Title: Prx, Periaxin in Rattus norvegicus

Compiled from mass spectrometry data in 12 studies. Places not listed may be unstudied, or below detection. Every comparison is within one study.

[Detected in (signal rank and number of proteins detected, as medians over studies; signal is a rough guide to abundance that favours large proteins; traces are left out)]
- trigeminal ganglion [no. 13 of 4800 (1 study)]
- cochlea [no. 10 of 2000 (1 study)]
- lung [no. 310 of 5100 (3 studies, 250 to 360)]
- spinal cord [no. 500 of 6200 (3 studies, 230 to 610)]
- plantaris muscle [no. 580 of 1100 (1 study)]
- muscle [no. 960 of 1400 (1 study)]
- kidney [no. 2300 of 6500 (2 studies, 740 to 3900)]
- skeletal muscle [no. 1700 of 3400 (1 study)]

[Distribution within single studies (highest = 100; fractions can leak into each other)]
- lung 100, testis 2
- lung 100, kidney 47, skeletal muscle 10, testis 2

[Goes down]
- bronchopulmonary dysplasia model with vehicle vs sham, in lungs of neonatal rats: 1.6-fold (n=6)

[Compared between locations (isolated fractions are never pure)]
- lung vs kidney, in Rattus norvegicus: 2-fold higher (n=4)
- leg muscle vs kidney, in Rattus norvegicus: 4.1-fold lower (n=4)
- testis vs kidney, in Rattus norvegicus: 24-fold lower (n=4)